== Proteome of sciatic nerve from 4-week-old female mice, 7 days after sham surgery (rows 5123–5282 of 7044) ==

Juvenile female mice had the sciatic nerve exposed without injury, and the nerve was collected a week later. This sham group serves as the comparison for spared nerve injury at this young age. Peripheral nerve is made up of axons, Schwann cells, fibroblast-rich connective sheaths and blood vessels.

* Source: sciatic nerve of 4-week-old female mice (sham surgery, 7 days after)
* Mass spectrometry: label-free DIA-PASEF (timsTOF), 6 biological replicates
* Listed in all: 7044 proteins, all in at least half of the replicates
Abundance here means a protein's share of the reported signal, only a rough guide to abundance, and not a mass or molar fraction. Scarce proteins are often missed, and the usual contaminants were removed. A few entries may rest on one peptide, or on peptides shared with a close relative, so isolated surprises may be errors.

{"gene": "Tor4a", "description": "Torsin-4A", "amount (ppm)": 13, "detected_in": "6/6"}
{"gene": "Wdr81", "description": "WD repeat-containing protein 81", "amount (ppm)": 13, "detected_in": "6/6"}
{"gene": "Apom", "description": "Apolipoprotein M", "amount (ppm)": 13, "detected_in": "6/6"}
{"gene": "Slc33a1", "description": "Acetyl-coenzyme A transporter 1", "amount (ppm)": 13, "detected_in": "5/6"}
{"gene": "Efnb2", "description": "Ephrin-B2", "amount (ppm)": 13, "detected_in": "6/6"}
{"gene": "Gsdme", "description": "Gasdermin-E", "amount (ppm)": 13, "detected_in": "6/6"}
{"gene": "Pafah2", "description": "Platelet-activating factor acetylhydrolase 2, cytoplasmic", "amount (ppm)": 13, "detected_in": "6/6"}
{"gene": "Supv3l1", "description": "ATP-dependent RNA helicase SUPV3L1, mitochondrial", "amount (ppm)": 13, "detected_in": "6/6"}
{"gene": "Pfkfb2", "description": "6-phosphofructo-2-kinase/fructose-2,6-bisphosphatase 2", "amount (ppm)": 13, "detected_in": "6/6"}
{"gene": "Mif4gd", "description": "MIF4G domain-containing protein", "amount (ppm)": 13, "detected_in": "6/6"}
{"gene": "Chn1", "description": "N-chimaerin", "amount (ppm)": 13, "detected_in": "6/6"}
{"gene": "Wasf1", "description": "Actin-binding protein WASF1", "amount (ppm)": 13, "detected_in": "6/6"}
{"gene": "Dnmt1", "description": "DNA (cytosine-5)-methyltransferase 1", "amount (ppm)": 13, "detected_in": "6/6"}
{"gene": "Urm1", "description": "Ubiquitin-related modifier 1", "amount (ppm)": 13, "detected_in": "6/6"}
{"gene": "Pnpla7", "description": "Patatin-like phospholipase domain-containing protein 7", "amount (ppm)": 13, "detected_in": "6/6"}
{"gene": "Pcif1", "description": "mRNA (2'-O-methyladenosine-N(6)-)-methyltransferase", "amount (ppm)": 13, "detected_in": "6/6"}
{"gene": "Plcxd3", "description": "PI-PLC X domain-containing protein 3", "amount (ppm)": 13, "detected_in": "6/6"}
{"gene": "Tbxas1", "description": "Thromboxane-A synthase", "amount (ppm)": 13, "detected_in": "6/6"}
{"gene": "Cyp2s1", "description": "Cytochrome P450 2S1", "amount (ppm)": 13, "detected_in": "6/6"}
{"gene": "Mapk8", "description": "Mitogen-activated protein kinase 8", "amount (ppm)": 13, "detected_in": "6/6"}
{"gene": "Adgre1", "description": "Adhesion G protein-coupled receptor E1", "amount (ppm)": 13, "detected_in": "5/6"}
{"gene": "Wdr18", "description": "WD repeat-containing protein 18", "amount (ppm)": 13, "detected_in": "6/6"}
{"gene": "Atp6v1g2", "description": "V-type proton ATPase subunit G 2", "amount (ppm)": 13, "detected_in": "6/6"}
{"gene": "Nup188", "description": "Nucleoporin NUP188", "amount (ppm)": 13, "detected_in": "6/6"}
{"gene": "Ankle2", "description": "Ankyrin repeat and LEM domain-containing protein 2", "amount (ppm)": 13, "detected_in": "6/6"}
{"gene": "Rcsd1", "description": "CapZ-interacting protein", "amount (ppm)": 13, "detected_in": "6/6"}
{"gene": "Sco1", "description": "Protein SCO1 homolog, mitochondrial", "amount (ppm)": 13, "detected_in": "6/6"}
{"gene": "Abcb6", "description": "ATP-binding cassette sub-family B member 6", "amount (ppm)": 13, "detected_in": "5/6"}
{"gene": "Spin1", "description": "Spindlin-1", "amount (ppm)": 13, "detected_in": "6/6"}
{"gene": "Dmxl1", "description": "DmX-like protein 1", "amount (ppm)": 13, "detected_in": "6/6"}
{"gene": "Tmem175", "description": "Endosomal/lysosomal proton channel TMEM175", "amount (ppm)": 13, "detected_in": "6/6"}
{"gene": "Cops7b", "description": "COP9 signalosome complex subunit 7b", "amount (ppm)": 13, "detected_in": "6/6"}
{"gene": "Ctdnep1", "description": "CTD nuclear envelope phosphatase 1", "amount (ppm)": 13, "detected_in": "6/6"}
{"gene": "Masp2", "description": "Mannan-binding lectin serine protease 2", "amount (ppm)": 13, "detected_in": "4/6"}
{"gene": "Coro6", "description": "Coronin-6", "amount (ppm)": 13, "detected_in": "5/6"}
{"gene": "Nod1", "description": "Nucleotide-binding oligomerization domain-containing protein 1", "amount (ppm)": 13, "detected_in": "6/6"}
{"gene": "Mpzl2", "description": "Myelin protein zero-like protein 2", "amount (ppm)": 13, "detected_in": "5/6"}
{"gene": "Ntrk3", "description": "NT-3 growth factor receptor", "amount (ppm)": 13, "detected_in": "6/6"}
{"gene": "Cyp4b1", "description": "Cytochrome P450 4B1", "amount (ppm)": 13, "detected_in": "6/6"}
{"gene": "Cog6", "description": "Conserved oligomeric Golgi complex subunit 6", "amount (ppm)": 13, "detected_in": "6/6"}
{"gene": "Fggy", "description": "FGGY carbohydrate kinase domain-containing protein", "amount (ppm)": 13, "detected_in": "5/6"}
{"gene": "Trex1", "description": "Three-prime repair exonuclease 1", "amount (ppm)": 13, "detected_in": "6/6"}
{"gene": "Kdelr1/Kdelr2", "description": "ER lumen protein-retaining receptor 1", "amount (ppm)": 13, "detected_in": "6/6"}
{"gene": "Naa30", "description": "N-alpha-acetyltransferase 30", "amount (ppm)": 13, "detected_in": "6/6"}
{"gene": "Gtf3c5", "description": "General transcription factor 3C polypeptide 5", "amount (ppm)": 13, "detected_in": "6/6"}
{"gene": "Reln", "description": "Reelin", "amount (ppm)": 13, "detected_in": "5/6"}
{"gene": "Lpgat1", "description": "Acyl-CoA:lysophosphatidylglycerol acyltransferase 1", "amount (ppm)": 13, "detected_in": "6/6"}
{"gene": "Coq7", "description": "NADPH-dependent 3-demethoxyubiquinone 3-hydroxylase, mitochondrial", "amount (ppm)": 13, "detected_in": "6/6"}
{"gene": "Phax", "description": "Phosphorylated adapter RNA export protein", "amount (ppm)": 13, "detected_in": "6/6"}
{"gene": "Aplp2", "description": "Amyloid beta precursor like protein 2", "amount (ppm)": 13, "detected_in": "6/6"}
{"gene": "Pum3", "description": "Pumilio homolog 3", "amount (ppm)": 13, "detected_in": "6/6"}
{"gene": "Triqk", "description": "Triple QxxK/R motif-containing protein", "amount (ppm)": 13, "detected_in": "5/6"}
{"gene": "Ergic2", "description": "Endoplasmic reticulum-Golgi intermediate compartment protein 2", "amount (ppm)": 13, "detected_in": "6/6"}
{"gene": "Exosc7", "description": "Exosome complex exonuclease RRP42", "amount (ppm)": 13, "detected_in": "6/6"}
{"gene": "Stk11", "description": "Serine/threonine-protein kinase STK11", "amount (ppm)": 13, "detected_in": "6/6"}
{"gene": "Akap8", "description": "A-kinase anchor protein 8", "amount (ppm)": 13, "detected_in": "6/6"}
{"gene": "Rprd1a/Rprd1b", "description": "Regulation of nuclear pre-mRNA domain-containing protein 1A", "amount (ppm)": 13, "detected_in": "6/6"}
{"gene": "Clec2d", "description": "C-type lectin domain family 2 member D", "amount (ppm)": 13, "detected_in": "6/6"}
{"gene": "Med24", "description": "Mediator of RNA polymerase II transcription subunit 24", "amount (ppm)": 13, "detected_in": "6/6"}
{"gene": "Camsap2", "description": "Calmodulin-regulated spectrin-associated protein 2", "amount (ppm)": 13, "detected_in": "6/6"}
{"gene": "Impa2", "description": "Inositol monophosphatase 2", "amount (ppm)": 13, "detected_in": "6/6"}
{"gene": "Mad2l1bp", "description": "MAD2L1-binding protein", "amount (ppm)": 13, "detected_in": "5/6"}
{"gene": "Mmrn2", "description": "Multimerin-2", "amount (ppm)": 13, "detected_in": "6/6"}
{"gene": "Tmbim6", "description": "Bax inhibitor 1", "amount (ppm)": 13, "detected_in": "6/6"}
{"gene": "Ccdc88a", "description": "Girdin", "amount (ppm)": 13, "detected_in": "6/6"}
{"gene": "Cpne5/Cpne8/Cpne9", "description": "Copine-5", "amount (ppm)": 13, "detected_in": "5/6"}
{"gene": "Sh3bp5l", "description": "SH3 domain-binding protein 5-like", "amount (ppm)": 13, "detected_in": "6/6"}
{"gene": "Ascc2", "description": "Activating signal cointegrator 1 complex subunit 2", "amount (ppm)": 12, "detected_in": "6/6"}
{"gene": "Lrrk2", "description": "Leucine-rich repeat serine/threonine-protein kinase 2", "amount (ppm)": 12, "detected_in": "6/6"}
{"gene": "Ephb4", "description": "Ephrin type-B receptor 4", "amount (ppm)": 12, "detected_in": "6/6"}
{"gene": "Ighv3-6", "description": "Ig heavy chain V region 3-6", "amount (ppm)": 12, "detected_in": "6/6"}
{"gene": "Ptx3", "description": "Pentraxin-related protein PTX3", "amount (ppm)": 12, "detected_in": "6/6"}
{"gene": "Mcrip1", "description": "Mapk-regulated corepressor-interacting protein 1", "amount (ppm)": 12, "detected_in": "4/6"}
{"gene": "Lyz1/Lyz2", "description": "Lysozyme C-1", "amount (ppm)": 12, "detected_in": "4/6"}
{"gene": "Pisd", "description": "Phosphatidylserine decarboxylase proenzyme, mitochondrial", "amount (ppm)": 12, "detected_in": "6/6"}
{"gene": "Aldh1b1", "description": "Aldehyde dehydrogenase X, mitochondrial", "amount (ppm)": 12, "detected_in": "6/6"}
{"gene": "St6gal1", "description": "Beta-galactoside alpha-2,6-sialyltransferase 1", "amount (ppm)": 12, "detected_in": "4/6"}
{"gene": "Vps8", "description": "Vacuolar protein sorting-associated protein 8 homolog", "amount (ppm)": 12, "detected_in": "6/6"}
{"gene": "Adnp", "description": "Activity-dependent neuroprotector homeobox protein", "amount (ppm)": 12, "detected_in": "6/6"}
{"gene": "Ube2e2/Ube2e3", "description": "Ubiquitin-conjugating enzyme E2 E2", "amount (ppm)": 12, "detected_in": "6/6"}
{"gene": "Ddx24", "description": "ATP-dependent RNA helicase DDX24", "amount (ppm)": 12, "detected_in": "4/6"}
{"gene": "Pias1/Pias2", "description": "E3 SUMO-protein ligase PIAS1", "amount (ppm)": 12, "detected_in": "6/6"}
{"gene": "Nudt16l1", "description": "Tudor-interacting repair regulator protein", "amount (ppm)": 12, "detected_in": "6/6"}
{"gene": "Fxn", "description": "Frataxin, mitochondrial", "amount (ppm)": 12, "detected_in": "6/6"}
{"gene": "Ip6k1", "description": "Inositol hexakisphosphate kinase 1", "amount (ppm)": 12, "detected_in": "6/6"}
{"gene": "Rrp9", "description": "U3 small nucleolar RNA-interacting protein 2", "amount (ppm)": 12, "detected_in": "5/6"}
{"gene": "Atp8a2", "description": "Phospholipid-transporting ATPase IB", "amount (ppm)": 12, "detected_in": "6/6"}
{"gene": "Rabac1", "description": "Prenylated Rab acceptor protein 1", "amount (ppm)": 12, "detected_in": "5/6"}
{"gene": "Scn9a", "description": "Sodium channel protein type 9 subunit alpha", "amount (ppm)": 12, "detected_in": "5/6"}
{"gene": "Mlf2", "description": "Myeloid leukemia factor 2", "amount (ppm)": 12, "detected_in": "5/6"}
{"gene": "Mcub", "description": "Calcium uniporter regulatory subunit MCUb, mitochondrial", "amount (ppm)": 12, "detected_in": "6/6"}
{"gene": "Mrps33", "description": "Small ribosomal subunit protein mS33", "amount (ppm)": 12, "detected_in": "6/6"}
{"gene": "Mrpl21", "description": "Large ribosomal subunit protein bL21m", "amount (ppm)": 12, "detected_in": "6/6"}
{"gene": "Pitpnm1", "description": "Membrane-associated phosphatidylinositol transfer protein 1", "amount (ppm)": 12, "detected_in": "6/6"}
{"gene": "Thoc5", "description": "THO complex subunit 5 homolog", "amount (ppm)": 12, "detected_in": "6/6"}
{"gene": "Scn3a/Scn9a", "description": "Sodium channel protein type 3 subunit alpha", "amount (ppm)": 12, "detected_in": "6/6"}
{"gene": "Lrch4", "description": "Leucine-rich repeat and calponin homology domain-containing protein 4", "amount (ppm)": 12, "detected_in": "6/6"}
{"gene": "Snx8", "description": "Sorting nexin-8", "amount (ppm)": 12, "detected_in": "6/6"}
{"gene": "Dusp22", "description": "Dual specificity protein phosphatase 22", "amount (ppm)": 12, "detected_in": "6/6"}
{"gene": "Akt1s1", "description": "Proline-rich AKT1 substrate 1", "amount (ppm)": 12, "detected_in": "6/6"}
{"gene": "Cldn5", "description": "Claudin-5", "amount (ppm)": 12, "detected_in": "6/6"}
{"gene": "Cdk11b", "description": "Cyclin-dependent kinase 11B", "amount (ppm)": 12, "detected_in": "6/6"}
{"gene": "Spon2", "description": "Spondin-2", "amount (ppm)": 12, "detected_in": "6/6"}
{"gene": "Alg11", "description": "GDP-Man:Man(3)GlcNAc(2)-PP-Dol alpha-1,2-mannosyltransferase", "amount (ppm)": 12, "detected_in": "6/6"}
{"gene": "Gtf2b", "description": "Transcription initiation factor IIB", "amount (ppm)": 12, "detected_in": "6/6"}
{"gene": "Pcm1", "description": "Pericentriolar material 1 protein", "amount (ppm)": 12, "detected_in": "6/6"}
{"gene": "Rbfox1/Rbfox2", "description": "RNA binding protein fox-1 homolog 1", "amount (ppm)": 12, "detected_in": "5/6"}
{"gene": "Cox7a2l", "description": "", "amount (ppm)": 12, "detected_in": "6/6"}
{"gene": "Cyp2f2", "description": "Cytochrome P450 2F2", "amount (ppm)": 12, "detected_in": "6/6"}
{"gene": "Mrtfb", "description": "Myocardin-related transcription factor B", "amount (ppm)": 12, "detected_in": "6/6"}
{"gene": "Rtn4rl2", "description": "Reticulon-4 receptor-like 2", "amount (ppm)": 12, "detected_in": "6/6"}
{"gene": "Arhgap21", "description": "Rho GTPase-activating protein 21", "amount (ppm)": 12, "detected_in": "6/6"}
{"gene": "Washc3", "description": "WASH complex subunit 3", "amount (ppm)": 12, "detected_in": "6/6"}
{"gene": "Nup58", "description": "Nucleoporin p58/p45", "amount (ppm)": 12, "detected_in": "6/6"}
{"gene": "Rmnd5a", "description": "E3 ubiquitin-protein ligase RMND5A", "amount (ppm)": 12, "detected_in": "5/6"}
{"gene": "Mycbp2", "description": "E3 ubiquitin-protein ligase MYCBP2", "amount (ppm)": 12, "detected_in": "6/6"}
{"gene": "Eloa", "description": "Elongin-A", "amount (ppm)": 12, "detected_in": "6/6"}
{"gene": "Scn4b", "description": "Sodium channel regulatory subunit beta-4", "amount (ppm)": 12, "detected_in": "6/6"}
{"gene": "Nhlrc3", "description": "NHL repeat-containing protein 3", "amount (ppm)": 12, "detected_in": "6/6"}
{"gene": "Bok", "description": "Bcl-2-related ovarian killer protein", "amount (ppm)": 12, "detected_in": "6/6"}
{"gene": "Gtf2e1", "description": "General transcription factor IIE subunit 1", "amount (ppm)": 12, "detected_in": "6/6"}
{"gene": "Ogfod3", "description": "2-oxoglutarate and iron-dependent oxygenase domain-containing protein 3", "amount (ppm)": 12, "detected_in": "5/6"}
{"gene": "Nptx1", "description": "Neuronal pentraxin-1", "amount (ppm)": 12, "detected_in": "6/6"}
{"gene": "Irak3", "description": "Interleukin-1 receptor-associated kinase 3", "amount (ppm)": 12, "detected_in": "6/6"}
{"gene": "Adgrg6", "description": "Adhesion G-protein coupled receptor G6", "amount (ppm)": 12, "detected_in": "6/6"}
{"gene": "Parl", "description": "Presenilin-associated rhomboid-like protein, mitochondrial", "amount (ppm)": 12, "detected_in": "6/6"}
{"gene": "Apbb1ip", "description": "Amyloid beta A4 precursor protein-binding family B member 1-interacting protein", "amount (ppm)": 12, "detected_in": "6/6"}
{"gene": "Vrk2", "description": "Serine/threonine-protein kinase VRK2", "amount (ppm)": 12, "detected_in": "6/6"}
{"gene": "Kalrn/Trio", "description": "Kalirin", "amount (ppm)": 12, "detected_in": "6/6"}
{"gene": "Rnd3", "description": "Rho-related GTP-binding protein RhoE", "amount (ppm)": 12, "detected_in": "6/6"}
{"gene": "Mgat1", "description": "Alpha-1,3-mannosyl-glycoprotein 2-beta-N-acetylglucosaminyltransferase", "amount (ppm)": 12, "detected_in": "6/6"}
{"gene": "Rhoj", "description": "Rho-related GTP-binding protein RhoJ", "amount (ppm)": 12, "detected_in": "6/6"}
{"gene": "Dennd1a", "description": "DENN domain-containing protein 1A", "amount (ppm)": 12, "detected_in": "6/6"}
{"gene": "Rpl32-ps", "description": "Putative large ribosomal subunit protein eL32'", "amount (ppm)": 12, "detected_in": "4/6"}
{"gene": "Was", "description": "Actin nucleation-promoting factor WAS", "amount (ppm)": 12, "detected_in": "6/6"}
{"gene": "Zfand6", "description": "AN1-type zinc finger protein 6", "amount (ppm)": 12, "detected_in": "6/6"}
{"gene": "Kctd10", "description": "BTB/POZ domain-containing adapter for CUL3-mediated RhoA degradation protein 3", "amount (ppm)": 12, "detected_in": "6/6"}
{"gene": "Mrto4", "description": "mRNA turnover protein 4 homolog", "amount (ppm)": 12, "detected_in": "6/6"}
{"gene": "Cars2", "description": "Probable cysteine--tRNA ligase, mitochondrial", "amount (ppm)": 12, "detected_in": "5/6"}
{"gene": "Rfc2", "description": "Replication factor C subunit 2", "amount (ppm)": 12, "detected_in": "6/6"}
{"gene": "Cep97", "description": "Centrosomal protein of 97 kDa", "amount (ppm)": 12, "detected_in": "6/6"}
{"gene": "Pld2", "description": "Phospholipase D2", "amount (ppm)": 12, "detected_in": "6/6"}
{"gene": "Smad1/Smad5", "description": "Mothers against decapentaplegic homolog 1", "amount (ppm)": 12, "detected_in": "6/6"}
{"gene": "Pes1", "description": "Pescadillo homolog", "amount (ppm)": 12, "detected_in": "6/6"}
{"gene": "Tmem120a", "description": "Transmembrane protein 120A", "amount (ppm)": 12, "detected_in": "6/6"}
{"gene": "Heatr5b", "description": "HEAT repeat-containing protein 5B", "amount (ppm)": 12, "detected_in": "6/6"}
{"gene": "Zfyve1", "description": "Zinc finger FYVE domain-containing protein 1", "amount (ppm)": 12, "detected_in": "6/6"}
{"gene": "Nup50", "description": "Nuclear pore complex protein Nup50", "amount (ppm)": 12, "detected_in": "6/6"}
{"gene": "Xrcc4", "description": "DNA repair protein XRCC4", "amount (ppm)": 12, "detected_in": "6/6"}
{"gene": "Hypk", "description": "Huntingtin-interacting protein K", "amount (ppm)": 12, "detected_in": "5/6"}
{"gene": "Dbh", "description": "Dopamine beta-hydroxylase", "amount (ppm)": 12, "detected_in": "6/6"}
{"gene": "Exog", "description": "Nuclease EXOG, mitochondrial", "amount (ppm)": 12, "detected_in": "6/6"}
{"gene": "Ces2c/Ces2e", "description": "Acylcarnitine hydrolase", "amount (ppm)": 12, "detected_in": "3/6"}
{"gene": "Tmem161a", "description": "Transmembrane protein 161A", "amount (ppm)": 12, "detected_in": "4/6"}
{"gene": "Wdfy4", "description": "WD repeat- and FYVE domain-containing protein 4", "amount (ppm)": 12, "detected_in": "5/6"}
{"gene": "Safb2", "description": "Scaffold attachment factor B2", "amount (ppm)": 12, "detected_in": "6/6"}
{"gene": "Ripk2", "description": "Receptor-interacting serine/threonine-protein kinase 2", "amount (ppm)": 12, "detected_in": "6/6"}
{"gene": "Cers6", "description": "Ceramide synthase 6", "amount (ppm)": 12, "detected_in": "6/6"}
{"gene": "Atg2b", "description": "Autophagy-related protein 2 homolog B", "amount (ppm)": 12, "detected_in": "6/6"}
{"gene": "Arfgef3", "description": "Brefeldin A-inhibited guanine nucleotide-exchange protein 3", "amount (ppm)": 12, "detected_in": "6/6"}